# wbpJ, Probable glycosyl transferase WbpJ, Pseudomonas aeruginosa [Q9HZ80]

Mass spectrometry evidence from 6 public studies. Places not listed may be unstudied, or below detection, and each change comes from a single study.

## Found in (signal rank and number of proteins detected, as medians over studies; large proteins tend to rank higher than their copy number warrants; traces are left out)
  cultured cells  #1000 of 3300 (5 studies, 820 to 1900)
  cultured cells (Pseudomonas aeruginosa with Pseudomonas phage phiKZ)  #1100 of 3000 (2 studies, 1000 to 1100)
  intracellular in epithelial cells (Pseudomonas aeruginosa with Homo sapiens)  #2200 of 4200 (1 study)